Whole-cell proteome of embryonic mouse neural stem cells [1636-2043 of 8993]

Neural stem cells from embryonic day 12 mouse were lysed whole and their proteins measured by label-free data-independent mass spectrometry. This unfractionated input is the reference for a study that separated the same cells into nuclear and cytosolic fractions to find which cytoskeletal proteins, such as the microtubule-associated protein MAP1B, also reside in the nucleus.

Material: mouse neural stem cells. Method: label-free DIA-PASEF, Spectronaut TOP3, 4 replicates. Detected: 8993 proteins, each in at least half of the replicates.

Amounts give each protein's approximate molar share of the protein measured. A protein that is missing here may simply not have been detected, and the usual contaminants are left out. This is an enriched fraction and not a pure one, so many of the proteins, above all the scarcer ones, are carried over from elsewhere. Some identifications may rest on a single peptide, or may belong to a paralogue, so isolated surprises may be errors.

Rank	Gene	Protein	Share (ppm)
1636	Lasp1	LIM and SH3 domain protein 1	120
1637	Mn1	Transcriptional activator MN1	120
1638	Chmp1a	Charged multivesicular body protein 1a	120
1639	Rnf20	E3 ubiquitin-protein ligase BRE1A	120
1640	Tsen34	tRNA-splicing endonuclease subunit Sen34	120
1641	Zdbf2	DBF4-type zinc finger-containing protein 2 homolog	120
1642	Qtrt1	Queuine tRNA-ribosyltransferase catalytic subunit 1	120
1643	Sec63	Translocation protein SEC63 homolog	120
1644	Mthfd1l	Monofunctional C1-tetrahydrofolate synthase, mitochondrial	120
1645	Get3	ATPase GET3	120
1646	Zc3h4	Zinc finger CCCH domain-containing protein 4	120
1647	Nup37	Nucleoporin Nup37	120
1648	Clpx	ATP-dependent clpX-like chaperone, mitochondrial	120
1649	Gtf2e2	General transcription factor IIE subunit 2	120
1650	Stam	Signal transducing adapter molecule 1	120
1651	Cnot9	CCR4-NOT transcription complex subunit 9	120
1652	Ranbp9	Ran-binding protein 9	120
1653	Kctd15	BTB/POZ domain-containing protein KCTD15	120
1654	Rnh1	Ribonuclease inhibitor	120
1655	Ppp1r18	Phostensin	120
1656	Vasp	Vasodilator-stimulated phosphoprotein	110
1657	Nol7	U3 small nucleolar RNA-associated protein NOL7	110
1658	Itpa	Inosine triphosphate pyrophosphatase	110
1659	Bri3bp	BRI3-binding protein	110
1660	Lypla2	Acyl-protein thioesterase 2	110
1661	Ptpn11	Tyrosine-protein phosphatase non-receptor type 11	110
1662	Nup107	Nuclear pore complex protein Nup107	110
1663	Slc9a8	Sodium/hydrogen exchanger 8	110
1664	Gabpa	GA-binding protein alpha chain	110
1665	Tacc3	Transforming acidic coiled-coil-containing protein 3	110
1666	Wdr12	Ribosome biogenesis protein WDR12	110
1667	Vma22	Vacuolar ATPase assembly protein VMA22	110
1668	Rbm42	RNA-binding protein 42	110
1669	Lnpk	Endoplasmic reticulum junction formation protein lunapark	110
1670	Elavl4	ELAV-like protein 4	110
1671	Pias4	E3 SUMO-protein ligase PIAS4	110
1672	Tcof1	Treacle protein	110
1673	Mvd	Diphosphomevalonate decarboxylase	110
1674	Rbp1	Retinol-binding protein 1	110
1675	Arhgap1	Rho GTPase-activating protein 1	110
1676	Naa10	N-alpha-acetyltransferase 10	110
1677	Sdhc	Succinate dehydrogenase cytochrome b560 subunit, mitochondrial	110
1678	Naxe	NAD(P)H-hydrate epimerase	110
1679	Gas1	Growth arrest-specific protein 1	110
1680	Fxr2	RNA-binding protein FXR2	110
1681	Snx27	Sorting nexin-27	110
1682	Rexo2	Oligoribonuclease, mitochondrial	110
1683	Smchd1	Structural maintenance of chromosomes flexible hinge domain-containing protein 1	110
1684	Nudcd1	NudC domain-containing protein 1	110
1685	Cnot10	CCR4-NOT transcription complex subunit 10	110
1686	Zc3hc1	Zinc finger C3HC-type protein 1	110
1687	Kif21a	Kinesin-like protein KIF21A	110
1688	Pdk3	[Pyruvate dehydrogenase (acetyl-transferring)] kinase isozyme 3, mitochondrial	110
1689	Rpp30	Ribonuclease P protein subunit p30	110
1690	Mapre2	Microtubule-associated protein RP/EB family member 2	110
1691	Xrcc6	X-ray repair cross-complementing protein 6	110
1692	Exosc7	Exosome complex exonuclease RRP42	110
1693	Nol9	Polynucleotide 5'-hydroxyl-kinase NOL9	110
1694	Shoc2	Leucine-rich repeat protein SHOC-2	110
1695	Pmpca	Mitochondrial-processing peptidase subunit alpha	110
1696	Arl6ip5	PRA1 family protein 3	110
1697	Usp19	Ubiquitin carboxyl-terminal hydrolase 19	110
1698	Rhot1	Mitochondrial Rho GTPase 1	110
1699	Ppm1b	Protein phosphatase 1B	110
1700	Chlsn	Cholesin	110
1701	Mcam	Cell surface glycoprotein MUC18	110
1702	Ajuba	LIM domain-containing protein ajuba	110
1703	Faf1	FAS-associated factor 1	110
1704	Vta1	Vacuolar protein sorting-associated protein VTA1 homolog	110
1705	Smarca2	SWI/SNF-related matrix-associated actin-dependent regulator of chromatin subfamily A member 2	110
1706	Uba3	NEDD8-activating enzyme E1 catalytic subunit	110
1707	Cops7a	COP9 signalosome complex subunit 7a	110
1708	Dlgap4	Disks large-associated protein 4	110
1709	Acss1	Acetyl-coenzyme A synthetase 2-like, mitochondrial	110
1710	Zmym4	Zinc finger MYM-type protein 4	110
1711	Fermt2	Fermitin family homolog 2	110
1712	Tmx3	Protein disulfide-isomerase TMX3	110
1713	Fkbp8	Peptidyl-prolyl cis-trans isomerase FKBP8	110
1714	Arhgef7	Rho guanine nucleotide exchange factor 7	110
1715	Nvl	Nuclear valosin-containing protein-like	110
1716	Hpcal1	Hippocalcin-like protein 1	110
1717	Cnot2	CCR4-NOT transcription complex subunit 2	110
1718	Cbl	E3 ubiquitin-protein ligase CBL	110
1719	Sufu	Suppressor of fused homolog	110
1720	Mtnd1	NADH-ubiquinone oxidoreductase chain 1	110
1721	Ints1	Integrator complex subunit 1	110
1722	Htatsf1	17S U2 SnRNP complex component HTATSF1	110
1723	Heatr3	HEAT repeat-containing protein 3	110
1724	Ufm1	Ubiquitin-fold modifier 1	110
1725	Dhrs1	Dehydrogenase/reductase SDR family member 1	110
1726	Lig3	DNA ligase 3	110
1727	Lrrc57	Leucine-rich repeat-containing protein 57	110
1728	Jpt2	Jupiter microtubule associated homolog 2	110
1729	Supt5h	Transcription elongation factor SPT5	110
1730	Magi1	Membrane-associated guanylate kinase, WW and PDZ domain-containing protein 1	110
1731	Id4	DNA-binding protein inhibitor ID-4	110
1732	Tmem165	Putative divalent cation/proton antiporter TMEM165	110
1733	Thumpd1	THUMP domain-containing protein 1	110
1734	Tomm22	Mitochondrial import receptor subunit TOM22 homolog	110
1735	Vamp3	Vesicle-associated membrane protein 3	110
1736	Aldh9a1	4-trimethylaminobutyraldehyde dehydrogenase	110
1737	Akr1e2	1,5-anhydro-D-fructose reductase	110
1738	Stxbp1	Syntaxin-binding protein 1	110
1739	Strip1	Striatin-interacting protein 1	110
1740	Ctps2	CTP synthase 2	110
1741	Ubr4	E3 ubiquitin-protein ligase UBR4	110
1742	Chchd2	Coiled-coil-helix-coiled-coil-helix domain-containing protein 2	110
1743	Acadm	Medium-chain specific acyl-CoA dehydrogenase, mitochondrial	110
1744	Ogfr	Opioid growth factor receptor	110
1745	Nucks1	Nuclear ubiquitous casein and cyclin-dependent kinase substrate 1	110
1746	Ndufb8	NADH dehydrogenase [ubiquinone] 1 beta subcomplex subunit 8, mitochondrial	110
1747	Chmp4b	Charged multivesicular body protein 4b	110
1748	Pals2	Protein PALS2	110
1749	Ell	RNA polymerase II elongation factor ELL	110
1750	Carm1	Histone-arginine methyltransferase CARM1	110
1751	Skt	Sickle tail protein	110
1752	Arl1	ADP-ribosylation factor-like protein 1	110
1753	Setx	Probable helicase senataxin	110
1754	Acsf2	Medium-chain acyl-CoA ligase ACSF2, mitochondrial	110
1755	Ik	Protein Red	110
1756	Atp6v1g1	V-type proton ATPase subunit G 1	110
1757	Smap1	Stromal membrane-associated protein 1	110
1758	Bend5	BEN domain-containing protein 5	110
1759	Coro1b	Coronin-1B	110
1760	Pgp	Glycerol-3-phosphate phosphatase	110
1761	Tmed9	Transmembrane emp24 domain-containing protein 9	110
1762	Dst	Dystonin	110
1763	Smarca5	SWI/SNF-related matrix-associated actin-dependent regulator of chromatin subfamily A member 5	110
1764	Anapc1	Anaphase-promoting complex subunit 1	110
1765	Rnf114	E3 ubiquitin-protein ligase RNF114	110
1766	Rad21	Double-strand-break repair protein rad21 homolog	110
1767	Cope	Coatomer subunit epsilon	110
1768	Abi1	Abl interactor 1	110
1769	Snap47	Synaptosomal-associated protein 47	110
1770	Rab21	Ras-related protein Rab-21	110
1771	Atp6v1f	V-type proton ATPase subunit F	110
1772	Cnpy2	Protein canopy homolog 2	110
1773	Polr2l	DNA-directed RNA polymerases I, II, and III subunit RPABC5	110
1774	Tle3	Transducin-like enhancer protein 3	110
1775	Pola2	DNA polymerase alpha subunit B	110
1776	Prc1	Protein regulator of cytokinesis 1	110
1777	Ppp4r1	Serine/threonine-protein phosphatase 4 regulatory subunit 1	110
1778	Nup188	Nucleoporin NUP188	110
1779	Cc2d2a	Coiled-coil and C2 domain-containing protein 2A	110
1780	Nck1	SH2/SH3 adapter protein Nck1	110
1781	Srsf9	Serine/arginine-rich splicing factor 9	110
1782	Isoc1	Isochorismatase domain-containing protein 1	110
1783	Ttc5	Tetratricopeptide repeat protein 5	110
1784	Fads2	Acyl-CoA 6-desaturase	110
1785	Tiprl	TIP41-like protein	110
1786	Asf1a	Histone chaperone ASF1A	110
1787	Sar1b	Small COPII coat GTPase SAR1B	100
1788	Naa25	N-alpha-acetyltransferase 25, NatB auxiliary subunit	100
1789	Srpk2	SRSF protein kinase 2	100
1790	Smndc1	Survival of motor neuron-related-splicing factor 30	100
1791	Pes1	Pescadillo homolog	100
1792	Syne2	Nesprin-2	100
1793	Spats2	Spermatogenesis-associated serine-rich protein 2	100
1794	Exosc8	Exosome complex component RRP43	100
1795	Cdk9	Cyclin-dependent kinase 9	100
1796	Trnt1	CCA tRNA nucleotidyltransferase 1, mitochondrial	100
1797	Mdp1	Magnesium-dependent phosphatase 1	100
1798	Wdr37	WD repeat-containing protein 37	100
1799	Acaa1a	3-ketoacyl-CoA thiolase A, peroxisomal	100
1800	Apool	MICOS complex subunit Mic27	100
1801	Frg1	Protein FRG1	100
1802	Erc1	ELKS/Rab6-interacting/CAST family member 1	100
1803	Abi2	Abl interactor 2	100
1804	Pak3	Serine/threonine-protein kinase PAK 3	100
1805	Lims1	LIM and senescent cell antigen-like-containing domain protein 1	100
1806	Celf2	CUGBP Elav-like family member 2	100
1807	Strn3	Striatin-3	100
1808	Mri1	Methylthioribose-1-phosphate isomerase	100
1809	Ncoa5	Nuclear receptor coactivator 5	100
1810	Slc25a13	Electrogenic aspartate/glutamate antiporter SLC25A13, mitochondrial	100
1811	Gatad2b	Transcriptional repressor p66-beta	100
1812	Srpk1	SRSF protein kinase 1	100
1813	Idh3g	Isocitrate dehydrogenase [NAD] subunit gamma 1, mitochondrial	100
1814	Cryz	Quinone oxidoreductase	100
1815	Smarcc2	SWI/SNF complex subunit SMARCC2	100
1816	Ppp2cb	Serine/threonine-protein phosphatase 2A catalytic subunit beta isoform	100
1817	Sox9	Transcription factor SOX-9	100
1818	Gak	Cyclin-G-associated kinase	100
1819	Aldh5a1	Succinate-semialdehyde dehydrogenase, mitochondrial	100
1820	Fkbp1a	Peptidyl-prolyl cis-trans isomerase FKBP1A	100
1821	Rrs1	Ribosome biogenesis regulatory protein homolog	100
1822	Septin6	Septin-6	100
1823	Atp5mj	ATP synthase F(0) complex subunit j, mitochondrial	100
1824	Plxnb2	Plexin-B2	100
1825	Casp6	Caspase-6	100
1826	Rnf2	E3 ubiquitin-protein ligase RING2	100
1827	Cdc34	Ubiquitin-conjugating enzyme E2 R1	100
1828	Pcyt1a	Choline-phosphate cytidylyltransferase A	100
1829	Pak1	Serine/threonine-protein kinase PAK 1	100
1830	Polr2g	DNA-directed RNA polymerase II subunit RPB7	100
1831	Mtch1	Mitochondrial carrier homolog 1	100
1832	Ak3	GTP:AMP phosphotransferase AK3, mitochondrial	100
1833	Ppp6r1	Serine/threonine-protein phosphatase 6 regulatory subunit 1	100
1834	Ndrg3	Protein NDRG3	100
1835	Sall1	Sal-like protein 1	100
1836	Exosc3	Exosome complex component RRP40	100
1837	Gtf3c5	General transcription factor 3C polypeptide 5	100
1838	Arhgef1	Rho guanine nucleotide exchange factor 1	100
1839	Agfg1	Arf-GAP domain and FG repeat-containing protein 1	100
1840	Ndufb4	NADH dehydrogenase [ubiquinone] 1 beta subcomplex subunit 4	100
1841	Rrp12	RRP12-like protein	100
1842	Brd4	Bromodomain-containing protein 4	100
1843	Plk1	Serine/threonine-protein kinase PLK1	100
1844	Gigyf2	GRB10-interacting GYF protein 2	100
1845	Ahcyl1	S-adenosylhomocysteine hydrolase-like protein 1	100
1846	Ndufa9	NADH dehydrogenase [ubiquinone] 1 alpha subcomplex subunit 9, mitochondrial	100
1847	Tdg	G/T mismatch-specific thymine DNA glycosylase	100
1848	Las1l	Ribosomal biogenesis protein LAS1L	100
1849	Elavl2	ELAV-like protein 2	100
1850	Pmpcb	Mitochondrial-processing peptidase subunit beta	100
1851	Eya3	Protein phosphatase EYA3	100
1852	Ylpm1	YLP motif-containing protein 1	100
1853	Acox1	Peroxisomal acyl-coenzyme A oxidase 1	100
1854	Nfia	Nuclear factor 1 A-type	100
1855	Rtn1	Reticulon-1	100
1856	Scyl2	SCY1-like protein 2	100
1857	Sap18	Histone deacetylase complex subunit SAP18	100
1858	Nob1	RNA-binding protein NOB1	100
1859	Ppig	Peptidyl-prolyl cis-trans isomerase G	100
1860	Adissp	Adipose-secreted signaling protein	100
1861	Dock5	Dedicator of cytokinesis protein 5	100
1862	Sgpl1	Sphingosine-1-phosphate lyase 1	100
1863	Gldc	Glycine dehydrogenase (decarboxylating), mitochondrial	100
1864	Lima1	LIM domain and actin-binding protein 1	100
1865	Zmym2	Zinc finger MYM-type protein 2	100
1866	IntS13	Integrator complex subunit 13	100
1867	Deaf1	Deformed epidermal autoregulatory factor 1 homolog	100
1868	Igf1r	Insulin-like growth factor 1 receptor	99
1869	Bag5	BAG family molecular chaperone regulator 5	99
1870	Zcchc8	Zinc finger CCHC domain-containing protein 8	99
1871	Mccc1	Methylcrotonoyl-CoA carboxylase subunit alpha, mitochondrial	99
1872	Rbbp6	E3 ubiquitin-protein ligase RBBP6	99
1873	Ube2e1	Ubiquitin-conjugating enzyme E2 E1	99
1874	Atp6v1c1	V-type proton ATPase subunit C 1	99
1875	Nhp2	H/ACA ribonucleoprotein complex subunit 2	99
1876	Spcs3	Signal peptidase complex subunit 3	99
1877	Urod	Uroporphyrinogen decarboxylase	99
1878	Xab2	Pre-mRNA-splicing factor SYF1	99
1879	Dcc	Netrin receptor DCC	98
1880	Lin7c	Protein lin-7 homolog C	98
1881	Pacs1	Phosphofurin acidic cluster sorting protein 1	98
1882	Rbm15	RNA-binding protein 15	98
1883	Gyg1	Glycogenin-1	98
1884	Csnk1e	Casein kinase I isoform epsilon	98
1885	Tcf3	Transcription factor E2-alpha	98
1886	Smoc1	SPARC-related modular calcium-binding protein 1	98
1887	Eci1	Enoyl-CoA delta isomerase 1, mitochondrial	98
1888	Gap43	Neuromodulin	98
1889	Psmf1	Proteasome inhibitor PI31 subunit	98
1890	Atp6v1h	V-type proton ATPase subunit H	98
1891	Enoph1	Enolase-phosphatase E1	98
1892	Dcun1d1	DCN1-like protein 1	98
1893	Nelfb	Negative elongation factor B	98
1894	Dnajb2	DnaJ homolog subfamily B member 2	97
1895	Vma21	Vacuolar ATPase assembly integral membrane protein Vma21	97
1896	Tubal3	Tubulin alpha chain-like 3	97
1897	Sorbs2	Sorbin and SH3 domain-containing protein 2	97
1898	Cpox	Oxygen-dependent coproporphyrinogen-III oxidase, mitochondrial	97
1899	Nt5c	5'(3')-deoxyribonucleotidase, cytosolic type	97
1900	Smad4	Mothers against decapentaplegic homolog 4	97
1901	Csad	Cysteine sulfinic acid decarboxylase	97
1902	Agk	Acylglycerol kinase, mitochondrial	97
1903	Pdcl3	Phosducin-like protein 3	96
1904	Dhcr7	7-dehydrocholesterol reductase	96
1905	Exosc6	Exosome complex component MTR3	96
1906	Ercc6l	DNA excision repair protein ERCC-6-like	96
1907	Rbmx2	RNA-binding motif protein, X-linked 2	96
1908	Denr	Density-regulated protein	96
1909	Cmtr1	Cap-specific mRNA (nucleoside-2'-O-)-methyltransferase 1	96
1910	Tbl1x	F-box-like/WD repeat-containing protein TBL1X	96
1911	Cdc42bpb	Serine/threonine-protein kinase MRCK beta	96
1912	Akap9	A-kinase anchor protein 9	96
1913	Snx3	Sorting nexin-3	96
1914	Ppp1r9b	Neurabin-2	96
1915	Dlg1	Disks large homolog 1	96
1916	Tsr1	Pre-rRNA-processing protein TSR1 homolog	96
1917	Wdr48	WD repeat-containing protein 48	96
1918	Wdr70	WD repeat-containing protein 70	96
1919	Cep131	Centrosomal protein of 131 kDa	96
1920	Polr1c	DNA-directed RNA polymerases I and III subunit RPAC1	96
1921	Clip2	CAP-Gly domain-containing linker protein 2	96
1922	Lsm5	U6 snRNA-associated Sm-like protein LSm5	96
1923	Nelfcd	Negative elongation factor D	96
1924	Asns	Asparagine synthetase [glutamine-hydrolyzing]	96
1925	Mrpl37	Large ribosomal subunit protein mL37	95
1926	Llph	Protein LLP homolog	95
1927	Dock7	Dedicator of cytokinesis protein 7	95
1928	Smpd4	Sphingomyelin phosphodiesterase 4	95
1929	Vrk1	Serine/threonine-protein kinase VRK1	95
1930	Plin3	Perilipin-3	95
1931	Ccdc22	Coiled-coil domain-containing protein 22	95
1932	Lsm8	U6 snRNA-associated Sm-like protein LSm8	95
1933	Bysl	Bystin	95
1934	Rwdd1	RWD domain-containing protein 1	95
1935	Mia3	Transport and Golgi organization protein 1 homolog	95
1936	Iqgap2	Ras GTPase-activating-like protein IQGAP2	95
1937	Pcm1	Pericentriolar material 1 protein	95
1938	Setd3	Actin-histidine N-methyltransferase	95
1939	Anxa2	Annexin A2	95
1940	Talpid3	Protein TALPID3	95
1941	Trim33	E3 ubiquitin-protein ligase TRIM33	95
1942	Ndufa3	NADH dehydrogenase [ubiquinone] 1 alpha subcomplex subunit 3	95
1943	Atad1	Outer mitochondrial transmembrane helix translocase	94
1944	Acsl3	Fatty acid CoA ligase Acsl3	94
1945	Ints7	Integrator complex subunit 7	94
1946	Ubr7	Putative E3 ubiquitin-protein ligase UBR7	94
1947	Mpi	Mannose-6-phosphate isomerase	94
1948	Gfus	GDP-L-fucose synthase	94
1949	Islr2	Immunoglobulin superfamily containing leucine-rich repeat protein 2	94
1950	Atp5mk	ATP synthase F(0) complex subunit k, mitochondrial	94
1951	Alad	Delta-aminolevulinic acid dehydratase	94
1952	Tmem33	Transmembrane protein 33	94
1953	Gpkow	G-patch domain and KOW motifs-containing protein	94
1954	Rps6kb1	Ribosomal protein S6 kinase beta-1	94
1955	Setdb1	Histone-lysine N-methyltransferase SETDB1	94
1956	Bop1	Ribosome biogenesis protein BOP1	94
1957	Mien1	Migration and invasion enhancer 1	94
1958	Fam114a2	Protein FAM114A2	93
1959	Samd4a	Protein Smaug homolog 1	93
1960	Mt-Cyb	Cytochrome b	93
1961	Xpo4	Exportin-4	93
1962	Vps26b	Vacuolar protein sorting-associated protein 26B	93
1963	Gnl3	Guanine nucleotide-binding protein-like 3	93
1964	Map2k1	Dual specificity mitogen-activated protein kinase kinase 1	93
1965	Ier3ip1	Immediate early response 3-interacting protein 1	93
1966	Fyttd1	UAP56-interacting factor	93
1967	Babam1	BRISC and BRCA1-A complex member 1	93
1968	Smarcc1	SWI/SNF complex subunit SMARCC1	93
1969	Ncstn	Nicastrin	93
1970	Pals1	Protein PALS1	92
1971	Smim15	Small integral membrane protein 15	92
1972	Tubgcp2	Gamma-tubulin complex component 2	92
1973	Cisd1	CDGSH iron-sulfur domain-containing protein 1	92
1974	Ftl1	Ferritin light chain 1	92
1975	Dynlt1	Dynein light chain Tctex-type 1	92
1976	Qrich1	Transcriptional regulator QRICH1	92
1977	Txndc12	Thioredoxin domain-containing protein 12	92
1978	Apoe	Apolipoprotein E	92
1979	Ap3b1	AP-3 complex subunit beta-1	92
1980	Tbr1	T-box brain protein 1	92
1981	Rfc1	Replication factor C subunit 1	92
1982	Pkn1	Serine/threonine-protein kinase N1	92
1983	Nfatc2ip	NFATC2-interacting protein	92
1984	Pax6	Paired box protein Pax-6	92
1985	Prxl2a	Peroxiredoxin-like 2A	92
1986	Aldh1b1	Aldehyde dehydrogenase X, mitochondrial	92
1987	Ndufa2	NADH dehydrogenase [ubiquinone] 1 alpha subcomplex subunit 2	92
1988	Pgrmc2	Membrane-associated progesterone receptor component 2	92
1989	Bnip1	Vesicle transport protein SEC20	92
1990	Ints12	Integrator complex subunit 12	91
1991	Add3	Gamma-adducin	91
1992	Ankrd44	Serine/threonine-protein phosphatase 6 regulatory ankyrin repeat subunit B	91
1993	Lancl1	Glutathione S-transferase LANCL1	91
1994	Rsu1	Ras suppressor protein 1	91
1995	Gtpbp4	GTP-binding protein 4	91
1996	Lamp1	Lysosome-associated membrane glycoprotein 1	91
1997	Ssr4	Translocon-associated protein subunit delta	91
1998	Pdk1	[Pyruvate dehydrogenase (acetyl-transferring)] kinase isozyme 1, mitochondrial	91
1999	Cnih4	Protein cornichon homolog 4	91
2000	Fsd1l	FSD1-like protein	91
2001	Rrp9	U3 small nucleolar RNA-interacting protein 2	91
2002	Polr2e	DNA-directed RNA polymerases I, II, and III subunit RPABC1	91
2003	Prim1	DNA primase small subunit	91
2004	Asrgl1	Isoaspartyl peptidase/L-asparaginase	91
2005	Kif21b	Kinesin-like protein KIF21B	91
2006	Dnm2	Dynamin-2	91
2007	Rsrc2	Arginine/serine-rich coiled-coil protein 2	91
2008	Ptk2	Focal adhesion kinase 1	91
2009	Ppp5c	Serine/threonine-protein phosphatase 5	91
2010	Arl2bp	ADP-ribosylation factor-like protein 2-binding protein	91
2011	Ubl4a	Ubiquitin-like protein 4A	91
2012	Chmp1b2	Charged multivesicular body protein 1B2	91
2013	Sympk	Symplekin	91
2014	Pole	DNA polymerase epsilon catalytic subunit A	91
2015	Iars2	Isoleucine--tRNA ligase, mitochondrial	91
2016	Atad3a	ATPase family AAA domain-containing protein 3A	91
2017	Arf2	ADP-ribosylation factor 2	90
2018	Fnbp4	Formin-binding protein 4	90
2019	Cnot6l	CCR4-NOT transcription complex subunit 6-like	90
2020	Tmed2	Transmembrane emp24 domain-containing protein 2	90
2021	Znf512	Zinc finger protein 512	90
2022	Hacd3	Very-long-chain (3R)-3-hydroxyacyl-CoA dehydratase 3	90
2023	Gphn	Gephyrin	90
2024	Dcaf8	DDB1- and CUL4-associated factor 8	89
2025	Rab8b	Ras-related protein Rab-8B	89
2026	Psme2	Proteasome activator complex subunit 2	89
2027	Scn8a	Sodium channel protein type 8 subunit alpha	89
2028	Alg2	Alpha-1,3/1,6-mannosyltransferase ALG2	89
2029	Adi1	Acireductone dioxygenase	89
2030	Spcs1	Signal peptidase complex subunit 1	89
2031	Polr2f	DNA-directed RNA polymerases I, II, and III subunit RPABC2	89
2032	Ube2s	Ubiquitin-conjugating enzyme E2 S	89
2033	Tln1	Talin-1	89
2034	Hectd1	E3 ubiquitin-protein ligase HECTD1	89
2035	Lsm4	U6 snRNA-associated Sm-like protein LSm4	89
2036	Sh3pxd2b	SH3 and PX domain-containing protein 2B	89
2037	Map4k4	Mitogen-activated protein kinase kinase kinase kinase 4	89
2038	Exosc10	Exosome complex component 10	89
2039	Csnk1d	Casein kinase I isoform delta	89
2040	Swi5	DNA repair protein SWI5 homolog	89
2041	Rrp1	Ribosomal RNA processing protein 1 homolog A	89
2042	Mtatp8	ATP synthase F(0) complex subunit 8	89
2043	Derpc	Decreased expression in renal and prostate cancer protein	88